== PE P-20:3_22:6 ==

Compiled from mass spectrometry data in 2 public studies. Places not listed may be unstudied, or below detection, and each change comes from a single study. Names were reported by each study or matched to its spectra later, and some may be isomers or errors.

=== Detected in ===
  dorsolateral prefrontal cortex (Homo sapiens) | 1 study
  mPDAC1 cells (Mus musculus) | 1 study
  pancreatic cancer cells (Mus musculus) | 1 study